## Slc67a1 – Solute carrier family 22 member 18 in Rattus norvegicus [Q6AY78]

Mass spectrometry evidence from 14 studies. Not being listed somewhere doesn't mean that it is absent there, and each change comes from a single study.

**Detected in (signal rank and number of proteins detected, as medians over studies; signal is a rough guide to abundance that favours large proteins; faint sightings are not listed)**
liver microtissues  no. 510 of 880 (1 study)
primary hepatocytes  no. 960 of 2200 (1 study)
liver  no. 1600 of 3500 (8 studies, middle half 1200 to 1800)
kidney  no. 3100 of 7600 (2 studies, 2700 to 3400)
glomerulus  no. 2900 of 6200 (1 study)
kidney tubules  no. 2900 of 5900 (1 study)
NR8383 cells  no. 3900 of 6000 (1 study)

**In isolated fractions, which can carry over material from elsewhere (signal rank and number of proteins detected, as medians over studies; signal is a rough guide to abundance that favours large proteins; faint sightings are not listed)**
liver, microsomes  no. 640 of 5400 (1 study)

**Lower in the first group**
ZSF1 obese HFpEF vs WKY control, in liver of rats: 14x (n=5)